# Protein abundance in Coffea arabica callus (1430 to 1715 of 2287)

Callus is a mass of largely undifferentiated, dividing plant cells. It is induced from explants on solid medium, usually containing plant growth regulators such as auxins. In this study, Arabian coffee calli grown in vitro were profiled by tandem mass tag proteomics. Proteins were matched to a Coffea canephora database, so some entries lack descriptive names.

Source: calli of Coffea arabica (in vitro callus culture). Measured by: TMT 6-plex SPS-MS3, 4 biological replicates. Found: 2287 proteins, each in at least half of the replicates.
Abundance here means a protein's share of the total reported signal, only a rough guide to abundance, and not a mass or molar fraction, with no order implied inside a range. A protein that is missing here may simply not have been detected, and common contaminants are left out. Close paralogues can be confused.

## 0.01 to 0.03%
{"Gene or accession": "atpA", "Protein": "ATP synthase subunit alpha, chloroplastic", "Organism": "Lemna minor"}
{"Gene or accession": "CDO96859", "Protein": "", "Organism": ""}
{"Gene or accession": "CDO97025", "Protein": "Diaminopimelate decarboxylase 1, chloroplastic", "Organism": ""}
{"Gene or accession": "CDO97039", "Protein": "Universal stress protein A-like protein", "Organism": ""}
{"Gene or accession": "CDO97271", "Protein": "", "Organism": ""}
{"Gene or accession": "CDO97326", "Protein": "Pathogenesis-related leaf protein 4", "Organism": ""}
{"Gene or accession": "CDO97383", "Protein": "Fructose-1,6-bisphosphatase, chloroplastic", "Organism": ""}
{"Gene or accession": "CDO97413", "Protein": "", "Organism": ""}
{"Gene or accession": "CDO97575", "Protein": "", "Organism": ""}
{"Gene or accession": "CDO97599", "Protein": "Uncharacterized protein At5g49945", "Organism": ""}
{"Gene or accession": "CDO97747", "Protein": "", "Organism": ""}
{"Gene or accession": "CDO97753", "Protein": "O-fucosyltransferase 29", "Organism": ""}
{"Gene or accession": "CDO97915", "Protein": "Transmembrane 9 superfamily member 7", "Organism": ""}
{"Gene or accession": "CDO97932", "Protein": "Serine/threonine protein phosphatase 2A 55 kDa regulatory subunit B beta isoform", "Organism": ""}
{"Gene or accession": "CDO97969", "Protein": "Hexokinase-1", "Organism": ""}
{"Gene or accession": "CDO97972", "Protein": "Clavaminate synthase-like protein At3g21360", "Organism": ""}
{"Gene or accession": "CDO98005", "Protein": "", "Organism": ""}
{"Gene or accession": "CDO98083", "Protein": "D-glycerate 3-kinase, chloroplastic", "Organism": ""}
{"Gene or accession": "CDO98200", "Protein": "Acetylornithine aminotransferase, mitochondrial", "Organism": ""}
{"Gene or accession": "CDO98449", "Protein": "Protein CASP", "Organism": ""}
{"Gene or accession": "CDO98499", "Protein": "Calcium sensing receptor, chloroplastic", "Organism": ""}
{"Gene or accession": "CDO98567", "Protein": "E3 ubiquitin-protein ligase RING1", "Organism": ""}
{"Gene or accession": "CDO98786", "Protein": "Calmodulin-binding transcription activator 5", "Organism": ""}
{"Gene or accession": "CDO98839", "Protein": "Probable acylpyruvase FAHD1, mitochondrial", "Organism": ""}
{"Gene or accession": "CDO98878", "Protein": "", "Organism": ""}
{"Gene or accession": "CDO99004", "Protein": "ATP-dependent (S)-NAD(P)H-hydrate dehydratase", "Organism": ""}
{"Gene or accession": "CDO99026", "Protein": "2-hydroxyisoflavanone dehydratase", "Organism": ""}
{"Gene or accession": "CDO99062", "Protein": "Ferredoxin-3, chloroplastic", "Organism": ""}
{"Gene or accession": "CDO99115", "Protein": "Stem-specific protein TSJT1", "Organism": ""}
{"Gene or accession": "CDO99125", "Protein": "", "Organism": ""}
{"Gene or accession": "CDO99144", "Protein": "", "Organism": ""}
{"Gene or accession": "CDO99201", "Protein": "", "Organism": ""}
{"Gene or accession": "CDO99244", "Protein": "", "Organism": ""}
{"Gene or accession": "CDO99642", "Protein": "Vesicle-associated protein 4-2", "Organism": ""}
{"Gene or accession": "CDO99714", "Protein": "Probable dolichyl-diphosphooligosaccharide--protein glycosyltransferase subunit 3B", "Organism": ""}
{"Gene or accession": "CDO99735", "Protein": "", "Organism": ""}
{"Gene or accession": "CDO99987", "Protein": "Cell division cycle 5-like protein", "Organism": ""}
{"Gene or accession": "CDP00142", "Protein": "Uncharacterized protein At2g39795, mitochondrial", "Organism": ""}
{"Gene or accession": "CDP00162", "Protein": "Carbonic anhydrase, chloroplastic", "Organism": ""}
{"Gene or accession": "CDP00164", "Protein": "Uncharacterized protein At4g28440", "Organism": ""}
{"Gene or accession": "CDP00289", "Protein": "Hypersensitive-induced response protein 1", "Organism": ""}
{"Gene or accession": "CDP00457", "Protein": "Probable UDP-arabinopyranose mutase 2", "Organism": ""}
{"Gene or accession": "CDP00491", "Protein": "", "Organism": ""}
{"Gene or accession": "CDP00624", "Protein": "50S ribosomal protein L15, chloroplastic", "Organism": ""}
{"Gene or accession": "CDP00647", "Protein": "Chaperone protein dnaJ 15", "Organism": ""}
{"Gene or accession": "CDP00650", "Protein": "", "Organism": ""}
{"Gene or accession": "CDP00799", "Protein": "Kirola", "Organism": ""}
{"Gene or accession": "CDP00974", "Protein": "Tubulin alpha chain", "Organism": ""}
{"Gene or accession": "CDP01104", "Protein": "Thylakoid lumenal 29 kDa protein, chloroplastic", "Organism": ""}
{"Gene or accession": "CDP01112", "Protein": "Isoamylase 3, chloroplastic", "Organism": ""}
{"Gene or accession": "CDP01161", "Protein": "", "Organism": ""}
{"Gene or accession": "CDP01316", "Protein": "Subtilisin-like protease SBT3", "Organism": ""}
{"Gene or accession": "CDP01431", "Protein": "Epidermis-specific secreted glycoprotein EP1", "Organism": ""}
{"Gene or accession": "CDP01541", "Protein": "ATP-dependent 6-phosphofructokinase 5, chloroplastic", "Organism": ""}
{"Gene or accession": "CDP01584", "Protein": "UDP-glycosyltransferase 91A1", "Organism": ""}
{"Gene or accession": "CDP01616", "Protein": "", "Organism": ""}
{"Gene or accession": "CDP01620", "Protein": "", "Organism": ""}
{"Gene or accession": "CDP01668", "Protein": "Probable LRR receptor-like serine/threonine-protein kinase At1g56130", "Organism": ""}
{"Gene or accession": "CDP01682", "Protein": "", "Organism": ""}
{"Gene or accession": "CDP01683", "Protein": "Glutamate decarboxylase", "Organism": ""}
{"Gene or accession": "CDP01743", "Protein": "", "Organism": ""}
{"Gene or accession": "CDP01838", "Protein": "Phospholipase D delta", "Organism": ""}
{"Gene or accession": "CDP01855", "Protein": "", "Organism": ""}
{"Gene or accession": "CDP01938", "Protein": "Cytochrome P450 84A4", "Organism": ""}
{"Gene or accession": "CDP01950", "Protein": "", "Organism": ""}
{"Gene or accession": "CDP01980", "Protein": "Proteasome subunit beta type-1", "Organism": ""}
{"Gene or accession": "CDP01996", "Protein": "Soluble inorganic pyrophosphatase 4", "Organism": ""}
{"Gene or accession": "CDP01999", "Protein": "Phenylcoumaran benzylic ether reductase PT1", "Organism": ""}
{"Gene or accession": "CDP02011", "Protein": "Cell division control protein 48 homolog D", "Organism": ""}
{"Gene or accession": "CDP02149", "Protein": "", "Organism": ""}
{"Gene or accession": "CDP02278", "Protein": "", "Organism": ""}
{"Gene or accession": "CDP02434", "Protein": "", "Organism": ""}
{"Gene or accession": "CDP02435", "Protein": "", "Organism": ""}
{"Gene or accession": "CDP02479", "Protein": "", "Organism": ""}
{"Gene or accession": "CDP02681", "Protein": "", "Organism": ""}
{"Gene or accession": "CDP02820", "Protein": "Splicing factor U2af large subunit B", "Organism": ""}
{"Gene or accession": "CDP02823", "Protein": "Outer envelope pore protein 24A, chloroplastic", "Organism": ""}
{"Gene or accession": "CDP02869", "Protein": "Vacuolar protein sorting-associated protein 53 A", "Organism": ""}
{"Gene or accession": "CDP03046", "Protein": "3-oxoacyl-[acyl-carrier-protein] synthase II, chloroplastic", "Organism": ""}
{"Gene or accession": "CDP03214", "Protein": "Vacuolar protein sorting-associated protein 32 homolog 1", "Organism": ""}
{"Gene or accession": "CDP03485", "Protein": "Probable hydroxyacylglutathione hydrolase 2, chloroplastic", "Organism": ""}
{"Gene or accession": "CDP03565", "Protein": "NPL4-like protein 2", "Organism": ""}
{"Gene or accession": "CDP03573", "Protein": "", "Organism": ""}
{"Gene or accession": "CDP03630", "Protein": "RAN GTPase-activating protein 2", "Organism": ""}
{"Gene or accession": "CDP03668", "Protein": "Chlorophyllase-1", "Organism": ""}
{"Gene or accession": "CDP03706", "Protein": "", "Organism": ""}
{"Gene or accession": "CDP03832", "Protein": "Chaperonin CPN60-2, mitochondrial", "Organism": ""}
{"Gene or accession": "CDP03934", "Protein": "Peptidyl-prolyl cis-trans isomerase FKBP15-1", "Organism": ""}
{"Gene or accession": "CDP04086", "Protein": "Apyrase", "Organism": ""}
{"Gene or accession": "CDP04106", "Protein": "Ycf3-interacting protein 1, chloroplastic", "Organism": ""}
{"Gene or accession": "CDP04128", "Protein": "", "Organism": ""}
{"Gene or accession": "CDP04225", "Protein": "Flavin mononucleotide hydrolase 1, chloroplatic", "Organism": ""}
{"Gene or accession": "CDP04238", "Protein": "Probable inactive UDP-arabinopyranose mutase 2", "Organism": ""}
{"Gene or accession": "CDP04248", "Protein": "", "Organism": ""}
{"Gene or accession": "CDP04321", "Protein": "", "Organism": ""}
{"Gene or accession": "CDP04386", "Protein": "", "Organism": ""}
{"Gene or accession": "CDP04404", "Protein": "", "Organism": ""}
{"Gene or accession": "CDP04465", "Protein": "Short-chain dehydrogenase/reductase SDRA", "Organism": ""}
{"Gene or accession": "CDP04583", "Protein": "", "Organism": ""}
{"Gene or accession": "CDP04705", "Protein": "", "Organism": ""}
{"Gene or accession": "CDP04801", "Protein": "Cytochrome b-c1 complex subunit 7", "Organism": ""}
{"Gene or accession": "CDP04933", "Protein": "26S proteasome regulatory subunit 6A homolog", "Organism": ""}
{"Gene or accession": "CDP05010", "Protein": "Probable 6-phosphogluconolactonase 4, chloroplastic", "Organism": ""}
{"Gene or accession": "CDP05076", "Protein": "Glutamate synthase", "Organism": ""}
{"Gene or accession": "CDP05088", "Protein": "Polypyrimidine tract-binding protein homolog 2", "Organism": ""}
{"Gene or accession": "CDP05278", "Protein": "Alpha-L-fucosidase 1", "Organism": ""}
{"Gene or accession": "CDP05633", "Protein": "", "Organism": ""}
{"Gene or accession": "CDP05663", "Protein": "CSC1-like protein ERD4", "Organism": ""}
{"Gene or accession": "CDP05848", "Protein": "Vesicle-associated protein 4-1", "Organism": ""}
{"Gene or accession": "CDP05978", "Protein": "Sodium/calcium exchanger NCL1", "Organism": ""}
{"Gene or accession": "CDP06090", "Protein": "Tyrosine--tRNA ligase 1, cytoplasmic", "Organism": ""}
{"Gene or accession": "CDP06093", "Protein": "Polyphenol oxidase I, chloroplastic", "Organism": ""}
{"Gene or accession": "CDP06122", "Protein": "Translation initiation factor IF-2, chloroplastic", "Organism": ""}
{"Gene or accession": "CDP06132", "Protein": "", "Organism": ""}
{"Gene or accession": "CDP06133", "Protein": "Transmembrane 9 superfamily member 12", "Organism": ""}
{"Gene or accession": "CDP06176", "Protein": "", "Organism": ""}
{"Gene or accession": "CDP06216", "Protein": "AIG2-like protein D", "Organism": ""}
{"Gene or accession": "CDP06648", "Protein": "Probable histone H2B.1", "Organism": ""}
{"Gene or accession": "CDP06651", "Protein": "Ras-related protein RAB1BV", "Organism": ""}
{"Gene or accession": "CDP06731", "Protein": "DnaJ protein P58IPK homolog B", "Organism": ""}
{"Gene or accession": "CDP06826", "Protein": "", "Organism": ""}
{"Gene or accession": "CDP06976", "Protein": "2-carboxy-D-arabinitol-1-phosphatase", "Organism": ""}
{"Gene or accession": "CDP07025", "Protein": "", "Organism": ""}
{"Gene or accession": "CDP07054", "Protein": "", "Organism": ""}
{"Gene or accession": "CDP07058", "Protein": "UDP-glycosyltransferase 86A1", "Organism": ""}
{"Gene or accession": "CDP07142", "Protein": "Probable acyl-CoA dehydrogenase IBR3", "Organism": ""}
{"Gene or accession": "CDP07217", "Protein": "", "Organism": ""}
{"Gene or accession": "CDP07270", "Protein": "", "Organism": ""}
{"Gene or accession": "CDP07300", "Protein": "", "Organism": ""}
{"Gene or accession": "CDP07438", "Protein": "", "Organism": ""}
{"Gene or accession": "CDP07452", "Protein": "Probable cysteine protease RD19C", "Organism": ""}
{"Gene or accession": "CDP07496", "Protein": "Eugenol synthase 1", "Organism": ""}
{"Gene or accession": "CDP07689", "Protein": "Zinc finger CCCH domain-containing protein 14", "Organism": ""}
{"Gene or accession": "CDP07872", "Protein": "", "Organism": ""}
{"Gene or accession": "CDP07923", "Protein": "", "Organism": ""}
{"Gene or accession": "CDP07952", "Protein": "protein SLOW GREEN 1, chloroplastic", "Organism": ""}
{"Gene or accession": "CDP08357", "Protein": "", "Organism": ""}
{"Gene or accession": "CDP08539", "Protein": "", "Organism": ""}
{"Gene or accession": "CDP08699", "Protein": "Rhodanese-like domain-containing protein 4, chloroplastic", "Organism": ""}
{"Gene or accession": "CDP08794", "Protein": "L-3-cyanoalanine synthase 1, mitochondrial", "Organism": ""}
{"Gene or accession": "CDP08801", "Protein": "Probable glycerol-3-phosphate acyltransferase 8", "Organism": ""}
{"Gene or accession": "CDP08858", "Protein": "(+)-neomenthol dehydrogenase", "Organism": ""}
{"Gene or accession": "CDP08886", "Protein": "", "Organism": ""}
{"Gene or accession": "CDP08917", "Protein": "Histone deacetylase complex subunit SAP18", "Organism": ""}
{"Gene or accession": "CDP08932", "Protein": "Tetraspanin-3", "Organism": ""}
{"Gene or accession": "CDP09055", "Protein": "Outer envelope pore protein 16, chloroplastic", "Organism": ""}
{"Gene or accession": "CDP09064", "Protein": "Expansin-A6", "Organism": ""}
{"Gene or accession": "CDP09100", "Protein": "D-xylose-proton symporter-like 3, chloroplastic", "Organism": ""}
{"Gene or accession": "CDP09126", "Protein": "17.5 kDa class I heat shock protein", "Organism": ""}
{"Gene or accession": "CDP09194", "Protein": "Pyridoxal 5'-phosphate synthase subunit PDX1.3", "Organism": ""}
{"Gene or accession": "CDP09290", "Protein": "RNA-binding protein Y14A", "Organism": ""}
{"Gene or accession": "CDP09482", "Protein": "", "Organism": ""}
{"Gene or accession": "CDP09978", "Protein": "", "Organism": ""}
{"Gene or accession": "CDP10022", "Protein": "", "Organism": ""}
{"Gene or accession": "CDP10072", "Protein": "1-acyl-sn-glycerol-3-phosphate acyltransferase 2", "Organism": ""}
{"Gene or accession": "CDP10110", "Protein": "FT-interacting protein 3", "Organism": ""}
{"Gene or accession": "CDP10137", "Protein": "Probable plastid-lipid-associated protein 13, chloroplastic", "Organism": ""}
{"Gene or accession": "CDP10177", "Protein": "", "Organism": ""}
{"Gene or accession": "CDP10287", "Protein": "Probable aldo-keto reductase 2", "Organism": ""}
{"Gene or accession": "CDP10405", "Protein": "", "Organism": ""}
{"Gene or accession": "CDP10579", "Protein": "MD-2-related lipid-recognition protein ROSY1", "Organism": ""}
{"Gene or accession": "CDP10787", "Protein": "Monocopper oxidase-like protein SKS1", "Organism": ""}
{"Gene or accession": "CDP11011", "Protein": "", "Organism": ""}
{"Gene or accession": "CDP11254", "Protein": "Adenylylsulfatase HINT1", "Organism": ""}
{"Gene or accession": "CDP11305", "Protein": "Small ubiquitin-related modifier 1", "Organism": ""}
{"Gene or accession": "CDP11376", "Protein": "Translation initiation factor IF-2, chloroplastic", "Organism": ""}
{"Gene or accession": "CDP11531", "Protein": "DNA repair RAD52-like protein 1, mitochondrial", "Organism": ""}
{"Gene or accession": "CDP11536", "Protein": "", "Organism": ""}
{"Gene or accession": "CDP11540", "Protein": "", "Organism": ""}
{"Gene or accession": "CDP11603", "Protein": "", "Organism": ""}
{"Gene or accession": "CDP11605", "Protein": "Caffeoylshikimate esterase", "Organism": ""}
{"Gene or accession": "CDP11617", "Protein": "", "Organism": ""}
{"Gene or accession": "CDP11638", "Protein": "Acidic endochitinase", "Organism": ""}
{"Gene or accession": "CDP11901", "Protein": "Dirigent protein 23", "Organism": ""}
{"Gene or accession": "CDP11987", "Protein": "Ras-related protein RABC1", "Organism": ""}
{"Gene or accession": "CDP12041", "Protein": "Puromycin-sensitive aminopeptidase", "Organism": ""}
{"Gene or accession": "CDP12050", "Protein": "", "Organism": ""}
{"Gene or accession": "CDP12145", "Protein": "Probable polygalacturonase", "Organism": ""}
{"Gene or accession": "CDP12209", "Protein": "Plant UBX domain-containing protein 10", "Organism": ""}
{"Gene or accession": "CDP12403", "Protein": "", "Organism": ""}
{"Gene or accession": "CDP13003", "Protein": "AP-1 complex subunit mu-2", "Organism": ""}
{"Gene or accession": "CDP13029", "Protein": "Probable ADP-ribosylation factor GTPase-activating protein AGD9", "Organism": ""}
{"Gene or accession": "CDP13409", "Protein": "Exocyst complex component SEC10b", "Organism": ""}
{"Gene or accession": "CDP13525", "Protein": "", "Organism": ""}
{"Gene or accession": "CDP13572", "Protein": "", "Organism": ""}
{"Gene or accession": "CDP13608", "Protein": "Peptidyl-prolyl cis-trans isomerase CYP59", "Organism": ""}
{"Gene or accession": "CDP13653", "Protein": "Proteasome activator subunit 4", "Organism": ""}
{"Gene or accession": "CDP13667", "Protein": "SufE-like protein 1, chloroplastic/mitochondrial", "Organism": ""}
{"Gene or accession": "CDP13766", "Protein": "Acyl-CoA--sterol O-acyltransferase 1", "Organism": ""}
{"Gene or accession": "CDP14122", "Protein": "Thioredoxin reductase NTRC", "Organism": ""}
{"Gene or accession": "CDP14214", "Protein": "L-galactono-1,4-lactone dehydrogenase, mitochondrial", "Organism": ""}
{"Gene or accession": "CDP14244", "Protein": "YTH domain-containing protein ECT2", "Organism": ""}
{"Gene or accession": "CDP14299", "Protein": "Tubulin alpha-5 chain", "Organism": ""}
{"Gene or accession": "CDP14343", "Protein": "Magnesium-protoporphyrin IX monomethyl ester [oxidative] cyclase 2, chloroplastic", "Organism": ""}
{"Gene or accession": "CDP14501", "Protein": "", "Organism": ""}
{"Gene or accession": "CDP14657", "Protein": "Kirola", "Organism": ""}
{"Gene or accession": "CDP15126", "Protein": "", "Organism": ""}
{"Gene or accession": "CDP15222", "Protein": "ABC transporter I family member 21", "Organism": ""}
{"Gene or accession": "CDP15251", "Protein": "PsbP-like protein 1, chloroplastic", "Organism": ""}
{"Gene or accession": "CDP15323", "Protein": "Peptidyl-prolyl cis-trans isomerase FKBP16-4, chloroplastic", "Organism": ""}
{"Gene or accession": "CDP15416", "Protein": "", "Organism": ""}
{"Gene or accession": "CDP15510", "Protein": "Long chain acyl-CoA synthetase 7, peroxisomal", "Organism": ""}
{"Gene or accession": "CDP15567", "Protein": "Serine/threonine-protein phosphatase BSL3", "Organism": ""}
{"Gene or accession": "CDP15577", "Protein": "Succinate dehydrogenase subunit 6, mitochondrial", "Organism": ""}
{"Gene or accession": "CDP15862", "Protein": "Uncharacterized protein At4g28440", "Organism": ""}
{"Gene or accession": "CDP15881", "Protein": "Prohibitin-1, mitochondrial", "Organism": ""}
{"Gene or accession": "CDP16255", "Protein": "", "Organism": ""}
{"Gene or accession": "CDP16371", "Protein": "", "Organism": ""}
{"Gene or accession": "CDP16534", "Protein": "Probable DNA gyrase subunit A, chloroplastic/mitochondrial", "Organism": ""}
{"Gene or accession": "CDP16732", "Protein": "", "Organism": ""}
{"Gene or accession": "CDP16738", "Protein": "", "Organism": ""}
{"Gene or accession": "CDP17028", "Protein": "Pto-interacting protein 1", "Organism": ""}
{"Gene or accession": "CDP17112", "Protein": "", "Organism": ""}
{"Gene or accession": "CDP17305", "Protein": "", "Organism": ""}
{"Gene or accession": "CDP17353", "Protein": "Serine/threonine-protein phosphatase PP2A-4 catalytic subunit", "Organism": ""}
{"Gene or accession": "CDP17774", "Protein": "", "Organism": ""}
{"Gene or accession": "CDP17811", "Protein": "DExH-box ATP-dependent RNA helicase DExH12", "Organism": ""}
{"Gene or accession": "CDP18001", "Protein": "Phosphoribosylformylglycinamidine cyclo-ligase, chloroplastic", "Organism": ""}
{"Gene or accession": "CDP18044", "Protein": "Stress-related protein", "Organism": ""}
{"Gene or accession": "CDP18216", "Protein": "Thioredoxin O1, mitochondrial", "Organism": ""}
{"Gene or accession": "CDP18359", "Protein": "Indole-3-acetic acid-amido synthetase GH3.17", "Organism": ""}
{"Gene or accession": "CDP18584", "Protein": "", "Organism": ""}
{"Gene or accession": "CDP18652", "Protein": "", "Organism": ""}
{"Gene or accession": "CDP18705", "Protein": "", "Organism": ""}
{"Gene or accession": "CDP18962", "Protein": "", "Organism": ""}
{"Gene or accession": "CDP19123", "Protein": "", "Organism": ""}
{"Gene or accession": "CDP19154", "Protein": "Pyruvate dehydrogenase E1 component subunit beta-3, chloroplastic", "Organism": ""}
{"Gene or accession": "CDP19374", "Protein": "Ribulose-phosphate 3-epimerase, chloroplastic", "Organism": ""}
{"Gene or accession": "CDP19662", "Protein": "Adenylylsulfatase HINT1", "Organism": ""}
{"Gene or accession": "CDP19933", "Protein": "", "Organism": ""}
{"Gene or accession": "CDP19957", "Protein": "Probable pectate lyase 22", "Organism": ""}
{"Gene or accession": "CDP19988", "Protein": "Basic endochitinase", "Organism": ""}
{"Gene or accession": "CDP20135", "Protein": "", "Organism": ""}
{"Gene or accession": "CDP20511", "Protein": "Subtilisin-like protease SBT1.4", "Organism": ""}
{"Gene or accession": "CDP20730", "Protein": "Protein ASPARTIC PROTEASE IN GUARD CELL 1", "Organism": ""}
{"Gene or accession": "CDP21074", "Protein": "", "Organism": ""}
{"Gene or accession": "CDP21422", "Protein": "Probable pectinesterase/pectinesterase inhibitor 7", "Organism": ""}
{"Gene or accession": "CDP21497", "Protein": "Anthocyanidin 3-O-glucoside 5-O-glucosyltransferase 1", "Organism": ""}
{"Gene or accession": "CDP22170", "Protein": "", "Organism": ""}
{"Gene or accession": "DRG2", "Protein": "Developmentally-regulated G-protein 2", "Organism": "Arabidopsis thaliana"}
{"Gene or accession": "ENO1", "Protein": "Enolase 1, chloroplastic", "Organism": "Arabidopsis thaliana"}
{"Gene or accession": "GAPC", "Protein": "Glyceraldehyde-3-phosphate dehydrogenase, cytosolic", "Organism": "Ranunculus acris"}
{"Gene or accession": "GAPN", "Protein": "NADP-dependent glyceraldehyde-3-phosphate dehydrogenase", "Organism": "Pisum sativum"}
{"Gene or accession": "GRF1", "Protein": "14-3-3-like protein GF14-6", "Organism": "Zea mays"}
{"Gene or accession": "GSA1", "Protein": "Glutamate-1-semialdehyde 2,1-aminomutase, chloroplastic", "Organism": "Glycine max"}
{"Gene or accession": "MAGO2", "Protein": "Protein mago nashi homolog 2", "Organism": "Oryza sativa"}
{"Gene or accession": "MCCA", "Protein": "Methylcrotonoyl-CoA carboxylase subunit alpha, mitochondrial", "Organism": "Glycine max"}
{"Gene or accession": "NAD7", "Protein": "NADH dehydrogenase [ubiquinone] iron-sulfur protein 2", "Organism": "Arabidopsis thaliana"}
{"Gene or accession": "NAD9", "Protein": "NADH dehydrogenase [ubiquinone] iron-sulfur protein 3", "Organism": "Beta trigyna"}
{"Gene or accession": "P00066", "Protein": "Cytochrome c", "Organism": "Nigella damascena"}
{"Gene or accession": "P54778", "Protein": "26S proteasome regulatory subunit 6B homolog", "Organism": "Solanum tuberosum"}
{"Gene or accession": "petB", "Protein": "Cytochrome b6", "Organism": "Coffea arabica"}
{"Gene or accession": "PRO1", "Protein": "Profilin-1", "Organism": "Ricinus communis"}
{"Gene or accession": "RABD2B", "Protein": "Ras-related protein RABD2b", "Organism": "Arabidopsis thaliana"}
{"Gene or accession": "rbcL", "Protein": "Ribulose bisphosphate carboxylase large chain", "Organism": "Eriodictyon californicum"}
{"Gene or accession": "rpl2-B", "Protein": "Large ribosomal subunit protein uL2cy", "Organism": "Coffea arabica"}
{"Gene or accession": "RPL30", "Protein": "Large ribosomal subunit protein eL30", "Organism": "Zea mays"}

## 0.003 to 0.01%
{"Gene or accession": "AVPL2", "Protein name": "Pyrophosphate-energized membrane proton pump 3", "Organism": "Arabidopsis thaliana"}
{"Gene or accession": "CDO98082", "Protein name": "Protein CDI", "Organism": ""}
{"Gene or accession": "CDO98119", "Protein name": "Biotin carboxyl carrier protein of acetyl-CoA carboxylase 1, chloroplastic", "Organism": ""}
{"Gene or accession": "CDO98281", "Protein name": "Glutamyl-tRNA(Gln) amidotransferase subunit A, chloroplastic/mitochondrial", "Organism": ""}
{"Gene or accession": "CDO98334", "Protein name": "Probable 3-hydroxyisobutyrate dehydrogenase-like 1, mitochondrial", "Organism": ""}
{"Gene or accession": "CDO98365", "Protein name": "HMG-Y-related protein A", "Organism": ""}
{"Gene or accession": "CDO99817", "Protein name": "", "Organism": ""}
{"Gene or accession": "CDP01360", "Protein name": "Sterol carrier protein 2", "Organism": ""}
{"Gene or accession": "CDP01601", "Protein name": "Probable mannitol dehydrogenase", "Organism": ""}
{"Gene or accession": "CDP02099", "Protein name": "50S ribosomal protein L12, chloroplastic", "Organism": ""}
{"Gene or accession": "CDP02516", "Protein name": "", "Organism": ""}
{"Gene or accession": "CDP03636", "Protein name": "", "Organism": ""}
{"Gene or accession": "CDP04582", "Protein name": "", "Organism": ""}
{"Gene or accession": "CDP06330", "Protein name": "Chlorophyll a-b binding protein 21, chloroplastic", "Organism": ""}
{"Gene or accession": "CDP06955", "Protein name": "Peptidyl-prolyl cis-trans isomerase CYP71", "Organism": ""}
{"Gene or accession": "CDP08624", "Protein name": "Heterogeneous nuclear ribonucleoprotein Q", "Organism": ""}
{"Gene or accession": "CDP09138", "Protein name": "", "Organism": ""}
{"Gene or accession": "CDP09195", "Protein name": "", "Organism": ""}
{"Gene or accession": "CDP12402", "Protein name": "", "Organism": ""}
{"Gene or accession": "CDP14176", "Protein name": "Protein FATTY ACID EXPORT 1, chloroplastic", "Organism": ""}
{"Gene or accession": "CDP15408", "Protein name": "Cell division protein FtsZ homolog 2-2, chloroplastic", "Organism": ""}
{"Gene or accession": "CDP16637", "Protein name": "Very-long-chain 3-oxoacyl-CoA reductase 1", "Organism": ""}
{"Gene or accession": "CDP17111", "Protein name": "", "Organism": ""}
{"Gene or accession": "CDP17784", "Protein name": "Brefeldin A-inhibited guanine nucleotide-exchange protein 2", "Organism": ""}
{"Gene or accession": "CDP19155", "Protein name": "Outer envelope pore protein 37, chloroplastic", "Organism": ""}
{"Gene or accession": "CDP20020", "Protein name": "Rhodanese-like domain-containing protein 9, chloroplastic", "Organism": ""}
{"Gene or accession": "CDP20925", "Protein name": "UDP-sugar pyrophosphorylase 1", "Organism": ""}
{"Gene or accession": "CDP21760", "Protein name": "Deaminated glutathione amidase, chloroplastic/cytosolic", "Organism": ""}
{"Gene or accession": "P37829", "Protein name": "Fructokinase", "Organism": "Solanum tuberosum"}